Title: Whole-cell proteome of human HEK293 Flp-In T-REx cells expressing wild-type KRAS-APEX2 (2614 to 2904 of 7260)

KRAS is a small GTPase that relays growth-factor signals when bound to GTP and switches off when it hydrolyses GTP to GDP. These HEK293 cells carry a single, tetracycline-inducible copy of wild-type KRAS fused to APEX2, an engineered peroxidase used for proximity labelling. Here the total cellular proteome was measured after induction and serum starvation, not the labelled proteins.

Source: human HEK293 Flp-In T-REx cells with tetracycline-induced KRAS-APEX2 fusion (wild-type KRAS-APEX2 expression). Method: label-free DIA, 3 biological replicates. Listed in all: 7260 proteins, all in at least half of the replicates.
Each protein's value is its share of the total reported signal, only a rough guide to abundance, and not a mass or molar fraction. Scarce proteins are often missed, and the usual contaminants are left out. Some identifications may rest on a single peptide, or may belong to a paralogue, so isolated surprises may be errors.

2614. SEH1L Nucleoporin SEH1  43 ppm
2615. GALE UDP-glucose 4-epimerase  43 ppm
2616. UBE2Q1 Ubiquitin-conjugating enzyme E2 Q1  43 ppm
2617. RBM15 RNA-binding protein 15  43 ppm
2618. PRPF4 U4/U6 small nuclear ribonucleoprotein Prp4  43 ppm
2619. GINS3 DNA replication complex GINS protein PSF3  43 ppm
2620. ILVBL 2-hydroxyacyl-CoA lyase 2  43 ppm
2621. GPT2 Alanine aminotransferase 2  43 ppm
2622. RPS6KA5/RPS6KA4 Ribosomal protein S6 kinase alpha-5  43 ppm
2623. AQR RNA helicase aquarius  43 ppm
2624. SPRYD4 SPRY domain-containing protein 4  43 ppm
2625. IMPDH1 Inosine-5'-monophosphate dehydrogenase 1  43 ppm
2626. TSG101 Tumor susceptibility gene 101 protein  43 ppm
2627. CERS2 Ceramide synthase 2  43 ppm
2628. MMUT Methylmalonyl-CoA mutase, mitochondrial  43 ppm
2629. CCS Copper chaperone for superoxide dismutase  43 ppm
2630. CSNK1D/CSNK1E Casein kinase I isoform delta  43 ppm
2631. MRPS15 Small ribosomal subunit protein uS15m  43 ppm
2632. AHCYL2 Adenosylhomocysteinase 3  43 ppm
2633. RRBP1 Ribosome-binding protein 1  43 ppm
2634. C11orf68 UPF0696 protein C11orf68  43 ppm
2635. RNF213 E3 ubiquitin-protein ligase RNF213  43 ppm
2636. PKN1 Serine/threonine-protein kinase N1  43 ppm
2637. SAAL1 Protein SAAL1  43 ppm
2638. COG5 Conserved oligomeric Golgi complex subunit 5  42 ppm
2639. ZNF280C Zinc finger protein 280C  42 ppm
2640. ERGIC1 Endoplasmic reticulum-Golgi intermediate compartment protein 1  42 ppm
2641. APOOL MICOS complex subunit MIC27  42 ppm
2642. NIBAN2 Protein Niban 2  42 ppm
2643. COIL Coilin  42 ppm
2644. CC2D1A Coiled-coil and C2 domain-containing protein 1A  42 ppm
2645. TTC19 Tetratricopeptide repeat protein 19, mitochondrial  42 ppm
2646. FAM111B Serine protease FAM111B  42 ppm
2647. GCLC Glutamate--cysteine ligase catalytic subunit  42 ppm
2648. CTSZ Cathepsin Z  42 ppm
2649. NUP54 Nucleoporin p54  42 ppm
2650. OPA1 Dynamin-like GTPase OPA1, mitochondrial  42 ppm
2651. CCDC134 Coiled-coil domain-containing protein 134  42 ppm
2652. SMAD4 Mothers against decapentaplegic homolog 4  42 ppm
2653. MYO1C Unconventional myosin-Ic  42 ppm
2654. MARK3 MAP/microtubule affinity-regulating kinase 3  42 ppm
2655. SMARCC1 SWI/SNF complex subunit SMARCC1  42 ppm
2656. YTHDC1 YTH domain-containing protein 1  42 ppm
2657. UTP25 U3 small nucleolar RNA-associated protein 25 homolog  42 ppm
2658. HCCS Holocytochrome c-type synthase  42 ppm
2659. RABEP1 Rab GTPase-binding effector protein 1  42 ppm
2660. NVL Nuclear valosin-containing protein-like  42 ppm
2661. PDS5B Sister chromatid cohesion protein PDS5 homolog B  42 ppm
2662. SLC35A4 SLC35A4 upstream open reading frame protein  42 ppm
2663. IBA57 Iron-sulfur cluster assembly factor IBA57, mitochondrial  42 ppm
2664. UTP20 Small subunit processome component 20 homolog  42 ppm
2665. PPP1R8 Nuclear inhibitor of protein phosphatase 1  42 ppm
2666. MTFP1 Mitochondrial fission process protein 1  42 ppm
2667. PPP4R3B/PPP4R3A Serine/threonine-protein phosphatase 4 regulatory subunit 3B  42 ppm
2668. UTP6 U3 small nucleolar RNA-associated protein 6 homolog  42 ppm
2669. ACAD9 Complex I assembly factor ACAD9, mitochondrial  42 ppm
2670. ALDH16A1 Aldehyde dehydrogenase family 16 member A1  42 ppm
2671. FRG1 Protein FRG1  42 ppm
2672. POLD2 DNA polymerase delta subunit 2  42 ppm
2673. G3BP2 Ras GTPase-activating protein-binding protein 2  42 ppm
2674. NECTIN2 Nectin-2  42 ppm
2675. MRPS11 Small ribosomal subunit protein uS11m  42 ppm
2676. CNN2 Calponin-2  42 ppm
2677. MRPL21 Large ribosomal subunit protein bL21m  42 ppm
2678. MTARC2 Mitochondrial amidoxime reducing component 2  42 ppm
2679. PPHLN1 Periphilin-1  42 ppm
2680. WASHC5 WASH complex subunit 5  41 ppm
2681. PARN Poly(A)-specific ribonuclease PARN  41 ppm
2682. ATG3 Ubiquitin-like-conjugating enzyme ATG3  41 ppm
2683. SLC37A4 Glucose-6-phosphate exchanger SLC37A4  41 ppm
2684. PTPN9 Tyrosine-protein phosphatase non-receptor type 9  41 ppm
2685. PPIL4 Peptidyl-prolyl cis-trans isomerase-like 4  41 ppm
2686. NUP160 Nuclear pore complex protein Nup160  41 ppm
2687. MRPL13 Large ribosomal subunit protein uL13m  41 ppm
2688. AKAP9 A-kinase anchor protein 9  41 ppm
2689. MORF4L1 Mortality factor 4-like protein 1  41 ppm
2690. WDR11 WD repeat-containing protein 11  41 ppm
2691. OSBPL8 Oxysterol-binding protein-related protein 8  41 ppm
2692. RABAC1 Prenylated Rab acceptor protein 1  41 ppm
2693. HEXIM1 Protein HEXIM1  41 ppm
2694. SMAD3/SMAD2 Mothers against decapentaplegic homolog 3  41 ppm
2695. GTF3C4 General transcription factor 3C polypeptide 4  41 ppm
2696. FADD FAS-associated death domain protein  41 ppm
2697. ARL6IP4 ADP-ribosylation factor-like protein 6-interacting protein 4  41 ppm
2698. AAMP Angio-associated migratory cell protein  41 ppm
2699. AASDHPPT L-aminoadipate-semialdehyde dehydrogenase-phosphopantetheinyl transferase  41 ppm
2700. ICE1 Little elongation complex subunit 1  41 ppm
2701. ZC2HC1A Zinc finger C2HC domain-containing protein 1A  41 ppm
2702. UBXN7 UBX domain-containing protein 7  41 ppm
2703. THOC1 THO complex subunit 1  41 ppm
2704. URB2 Unhealthy ribosome biogenesis protein 2 homolog  41 ppm
2705. MRPS18B Small ribosomal subunit protein mS40  41 ppm
2706. MRPL15 Large ribosomal subunit protein uL15m  41 ppm
2707. SMARCE1 SWI/SNF-related matrix-associated actin-dependent regulator of chromatin subfamily E member 1  41 ppm
2708. TOR1AIP1 Torsin-1A-interacting protein 1  41 ppm
2709. PRC1 Protein regulator of cytokinesis 1  41 ppm
2710. UBA6 Ubiquitin-like modifier-activating enzyme 6  41 ppm
2711. TRMT1L tRNA (guanine(27)-N(2))-dimethyltransferase  41 ppm
2712. ASCC2 Activating signal cointegrator 1 complex subunit 2  41 ppm
2713. TOMM22 Mitochondrial import receptor subunit TOM22 homolog  41 ppm
2714. GOPC Golgi-associated PDZ and coiled-coil motif-containing protein  41 ppm
2715. GLG1 Golgi apparatus protein 1  41 ppm
2716. QTRT2 Queuine tRNA-ribosyltransferase accessory subunit 2  41 ppm
2717. PPP1R14B Protein phosphatase 1 regulatory subunit 14B  41 ppm
2718. SMARCB1 SWI/SNF-related matrix-associated actin-dependent regulator of chromatin subfamily B member 1  41 ppm
2719. GLDC Glycine dehydrogenase (decarboxylating), mitochondrial  41 ppm
2720. DERL1 Derlin-1  41 ppm
2721. EXOC3 Exocyst complex component 3  41 ppm
2722. GRIPAP1 GRIP1-associated protein 1  41 ppm
2723. RWDD1 RWD domain-containing protein 1  40 ppm
2724. RNMT mRNA cap guanine-N(7) methyltransferase  40 ppm
2725. DHCR24 Delta(24)-sterol reductase  40 ppm
2726. BRD3 Bromodomain-containing protein 3  40 ppm
2727. KATNA1 Katanin p60 ATPase-containing subunit A1  40 ppm
2728. FIP1L1 Pre-mRNA 3'-end-processing factor FIP1  40 ppm
2729. CASK Peripheral plasma membrane protein CASK  40 ppm
2730. SFSWAP Splicing factor, suppressor of white-apricot homolog  40 ppm
2731. IMP3 U3 small nucleolar ribonucleoprotein protein IMP3  40 ppm
2732. GNPNAT1 Glucosamine 6-phosphate N-acetyltransferase  40 ppm
2733. SCD Stearoyl-CoA desaturase  40 ppm
2734. RAP1GDS1 Rap1 GTPase-GDP dissociation stimulator 1  40 ppm
2735. IFT25 Intraflagellar transport protein 25 homolog  40 ppm
2736. PAK1IP1 p21-activated protein kinase-interacting protein 1  40 ppm
2737. LEO1 RNA polymerase-associated protein LEO1  40 ppm
2738. GLUL Glutamine synthetase  40 ppm
2739. MGST2 Microsomal glutathione S-transferase 2  40 ppm
2740. PPM1F Protein phosphatase 1F  40 ppm
2741. RPP40 Ribonuclease P protein subunit p40  40 ppm
2742. GTF2B Transcription initiation factor IIB  40 ppm
2743. SF3B5 Splicing factor 3B subunit 5  40 ppm
2744. SNUPN Snurportin-1  40 ppm
2745. FNTB Protein farnesyltransferase subunit beta  40 ppm
2746. SDF2L1 Stromal cell-derived factor 2-like protein 1  40 ppm
2747. CNOT3 CCR4-NOT transcription complex subunit 3  40 ppm
2748. AGPS Alkyldihydroxyacetonephosphate synthase, peroxisomal  40 ppm
2749. RAP1A Ras-related protein Rap-1A  40 ppm
2750. ZNF644 Zinc finger protein 644  40 ppm
2751. PODXL Podocalyxin  40 ppm
2752. KPNA4 Importin subunit alpha-3  40 ppm
2753. NUFIP2 FMR1-interacting protein NUFIP2  40 ppm
2754. MGST1 Microsomal glutathione S-transferase 1  40 ppm
2755. CRNKL1 Crooked neck-like protein 1  40 ppm
2756. TFIP11 Tuftelin-interacting protein 11  40 ppm
2757. RBM41 RNA-binding protein 41  40 ppm
2758. P4HA2 Prolyl 4-hydroxylase subunit alpha-2  40 ppm
2759. YEATS2 YEATS domain-containing protein 2  40 ppm
2760. XPC DNA repair protein complementing XP-C cells  40 ppm
2761. IWS1 Protein IWS1 homolog  40 ppm
2762. STAT1 Signal transducer and activator of transcription 1-alpha/beta  40 ppm
2763. RAP2A/RAP2B/RAP2C Ras-related protein Rap-2a  40 ppm
2764. MAP1S Microtubule-associated protein 1S  40 ppm
2765. CAB39/CAB39L Calcium-binding protein 39  40 ppm
2766. ARFGEF1 Brefeldin A-inhibited guanine nucleotide-exchange protein 1  40 ppm
2767. ZFPL1 Zinc finger protein-like 1  40 ppm
2768. POLR3C DNA-directed RNA polymerase III subunit RPC3  40 ppm
2769. SMAP1 Stromal membrane-associated protein 1  40 ppm
2770. ESYT2 Extended synaptotagmin-2  40 ppm
2771. PSEN1 Presenilin-1  40 ppm
2772. NFIA Nuclear factor 1 A-type  40 ppm
2773. PIGT GPI-anchor transamidase component PIGT  40 ppm
2774. MAPK9 Mitogen-activated protein kinase 9  40 ppm
2775. STK4/STK3 Serine/threonine-protein kinase 4  40 ppm
2776. CDC16 Cell division cycle protein 16 homolog  40 ppm
2777. NUDT4/NUDT4B Diphosphoinositol polyphosphate phosphohydrolase 2  40 ppm
2778. CBX8 Chromobox protein homolog 8  40 ppm
2779. EMC3 ER membrane protein complex subunit 3  39 ppm
2780. MAPK8/MAPK10 Mitogen-activated protein kinase 8  39 ppm
2781. VPS51 Vacuolar protein sorting-associated protein 51 homolog  39 ppm
2782. NGDN Neuroguidin  39 ppm
2783. COQ9 Ubiquinone biosynthesis protein COQ9, mitochondrial  39 ppm
2784. AP3M2 AP-3 complex subunit mu-2  39 ppm
2785. POLR3A DNA-directed RNA polymerase III subunit RPC1  39 ppm
2786. BABAM1 BRISC and BRCA1-A complex member 1  39 ppm
2787. ARPIN Arpin  39 ppm
2788. RABL3 Rab-like protein 3  39 ppm
2789. UTRN Utrophin  39 ppm
2790. RPAP3 RNA polymerase II-associated protein 3  39 ppm
2791. SCAF8 SR-related and CTD-associated factor 8  39 ppm
2792. WDR46 WD repeat-containing protein 46  39 ppm
2793. PYM1 Partner of Y14 and mago  39 ppm
2794. KIF20A Kinesin-like protein KIF20A  39 ppm
2795. REPS1 RalBP1-associated Eps domain-containing protein 1  39 ppm
2796. KIAA1143 Uncharacterized protein KIAA1143  39 ppm
2797. MACROD1 ADP-ribose glycohydrolase MACROD1  39 ppm
2798. CDK5RAP3 CDK5 regulatory subunit-associated protein 3  39 ppm
2799. SERINC1 Serine incorporator 1  39 ppm
2800. GNE Bifunctional UDP-N-acetylglucosamine 2-epimerase/N-acetylmannosamine kinase  39 ppm
2801. SEPTIN8 Septin-8  39 ppm
2802. SCARB1 Scavenger receptor class B member 1  39 ppm
2803. BCL7A B-cell CLL/lymphoma 7 protein family member A  39 ppm
2804. FKBP11 Peptidyl-prolyl cis-trans isomerase FKBP11  39 ppm
2805. ASPH Aspartyl/asparaginyl beta-hydroxylase  39 ppm
2806. OCRL Inositol polyphosphate 5-phosphatase OCRL  39 ppm
2807. APPL1 DCC-interacting protein 13-alpha  39 ppm
2808. PNPO Pyridoxine-5'-phosphate oxidase  39 ppm
2809. TRNT1 CCA tRNA nucleotidyltransferase 1, mitochondrial  39 ppm
2810. ORC2 Origin recognition complex subunit 2  39 ppm
2811. NFYB Nuclear transcription factor Y subunit beta  39 ppm
2812. TMEM11 Transmembrane protein 11, mitochondrial  39 ppm
2813. TMEM192 Transmembrane protein 192  39 ppm
2814. GLMN Glomulin  39 ppm
2815. ZNHIT6 Box C/D snoRNA protein 1  39 ppm
2816. CHD1/CHD2/CHD9/… Chromodomain-helicase-DNA-binding protein 1  39 ppm
2817. AUH Methylglutaconyl-CoA hydratase, mitochondrial  39 ppm
2818. OGFR Opioid growth factor receptor  39 ppm
2819. AKAP1 A-kinase anchor protein 1, mitochondrial  39 ppm
2820. QDPR Dihydropteridine reductase  39 ppm
2821. CD320 CD320 antigen  39 ppm
2822. SSR3 Translocon-associated protein subunit gamma  39 ppm
2823. MAZ Myc-associated zinc finger protein  39 ppm
2824. PLCG1 1-phosphatidylinositol 4,5-bisphosphate phosphodiesterase gamma-1  39 ppm
2825. PPP2R5C Serine/threonine-protein phosphatase 2A 56 kDa regulatory subunit gamma isoform  39 ppm
2826. ALG1 Chitobiosyldiphosphodolichol beta-mannosyltransferase  39 ppm
2827. NCBP3 Nuclear cap-binding protein subunit 3  39 ppm
2828. LYRM2 LYR motif-containing protein 2  39 ppm
2829. VIRMA Protein virilizer homolog  39 ppm
2830. ZNF281 Zinc finger protein 281  39 ppm
2831. GAMT Guanidinoacetate N-methyltransferase  39 ppm
2832. YTHDC2 3'-5' RNA helicase YTHDC2  39 ppm
2833. ALCAM CD166 antigen  39 ppm
2834. AIG1 Androgen-induced gene 1 protein  39 ppm
2835. SSNA1 Microtubule nucleation factor SSNA1  39 ppm
2836. FAM120A Constitutive coactivator of PPAR-gamma-like protein 1  38 ppm
2837. MRPS25 Small ribosomal subunit protein mS25  38 ppm
2838. PARP2 Poly [ADP-ribose] polymerase 2  38 ppm
2839. NELFB Negative elongation factor B  38 ppm
2840. SRP19 Signal recognition particle 19 kDa protein  38 ppm
2841. ARHGAP1 Rho GTPase-activating protein 1  38 ppm
2842. AGAP3/AGAP1 Arf-GAP with GTPase, ANK repeat and PH domain-containing protein 3  38 ppm
2843. SLC27A2 Long-chain fatty acid transport protein 2  38 ppm
2844. MTOR Serine/threonine-protein kinase mTOR  38 ppm
2845. TACO1 Translational activator of cytochrome c oxidase 1  38 ppm
2846. INF2 Inverted formin-2  38 ppm
2847. SSU72 RNA polymerase II subunit A C-terminal domain phosphatase SSU72  38 ppm
2848. GEMIN2 Gem-associated protein 2  38 ppm
2849. COQ8B Atypical kinase COQ8B, mitochondrial  38 ppm
2850. CCDC93 Coiled-coil domain-containing protein 93  38 ppm
2851. MPHOSPH6 M-phase phosphoprotein 6  38 ppm
2852. UNG Uracil-DNA glycosylase  38 ppm
2853. PCID2 PCI domain-containing protein 2  38 ppm
2854. TOX4 TOX high mobility group box family member 4  38 ppm
2855. RBBP6 E3 ubiquitin-protein ligase RBBP6  38 ppm
2856. ADNP Activity-dependent neuroprotector homeobox protein  38 ppm
2857. CNOT9 CCR4-NOT transcription complex subunit 9  38 ppm
2858. REXO4 RNA exonuclease 4  38 ppm
2859. EPCAM Epithelial cell adhesion molecule  38 ppm
2860. LZTFL1 Leucine zipper transcription factor-like protein 1  38 ppm
2861. YLPM1 YLP motif-containing protein 1  38 ppm
2862. ACTR10 Actin-related protein 10  38 ppm
2863. PIAS4 E3 SUMO-protein ligase PIAS4  38 ppm
2864. PCLAF PCNA-associated factor  38 ppm
2865. SNX9 Sorting nexin-9  38 ppm
2866. FN3KRP Ketosamine-3-kinase  38 ppm
2867. JAM3 Junctional adhesion molecule C  38 ppm
2868. GPATCH4 G patch domain-containing protein 4  38 ppm
2869. IRF3 Interferon regulatory factor 3  38 ppm
2870. CLPX ATP-dependent clpX-like chaperone, mitochondrial  38 ppm
2871. MEMO1 Protein MEMO1  38 ppm
2872. GNS N-acetylglucosamine-6-sulfatase  38 ppm
2873. PCM1 Pericentriolar material 1 protein  38 ppm
2874. TRAPPC4 Trafficking protein particle complex subunit 4  38 ppm
2875. THADA tRNA (32-2'-O)-methyltransferase regulator THADA  38 ppm
2876. KYAT3 Kynurenine--oxoglutarate transaminase 3  38 ppm
2877. LRBA Lipopolysaccharide-responsive and beige-like anchor protein  38 ppm
2878. ERLIN1 Erlin-1  38 ppm
2879. RIC8A/RIC8B Chaperone Ric-8A  38 ppm
2880. LIN28B Protein lin-28 homolog B  38 ppm
2881. MXRA7 Matrix-remodeling-associated protein 7  38 ppm
2882. MVD Diphosphomevalonate decarboxylase  37 ppm
2883. TRIP6 Thyroid receptor-interacting protein 6  37 ppm
2884. HACD2 Very-long-chain (3R)-3-hydroxyacyl-CoA dehydratase 2  37 ppm
2885. TMEM65 Transmembrane protein 65  37 ppm
2886. BUD31 Protein BUD31 homolog  37 ppm
2887. ASB6 Ankyrin repeat and SOCS box protein 6  37 ppm
2888. NDUFA12 NADH dehydrogenase [ubiquinone] 1 alpha subcomplex subunit 12  37 ppm
2889. TRIOBP TRIO and F-actin-binding protein  37 ppm
2890. UBE3A Ubiquitin-protein ligase E3A  37 ppm
2891. POLA2 DNA polymerase alpha subunit B  37 ppm
2892. GPSM1 G-protein-signaling modulator 1  37 ppm
2893. MOB1B/MOB1A MOB kinase activator 1B  37 ppm
2894. FLII Protein flightless-1 homolog  37 ppm
2895. RAB11FIP1 Rab11 family-interacting protein 1  37 ppm
2896. NFU1 NFU1 iron-sulfur cluster scaffold homolog, mitochondrial  37 ppm
2897. LCLAT1 Lysocardiolipin acyltransferase 1  37 ppm
2898. THOC6 THO complex subunit 6  37 ppm
2899. DMD Dystrophin  37 ppm
2900. SETD7 Histone-lysine N-methyltransferase SETD7  37 ppm
2901. IQGAP2 Ras GTPase-activating-like protein IQGAP2  37 ppm
2902. GNG12 Guanine nucleotide-binding protein G(I)/G(S)/G(O) subunit gamma-12  37 ppm
2903. ELAVL2 ELAV-like protein 2  37 ppm
2904. ADO 2-aminoethanethiol dioxygenase  37 ppm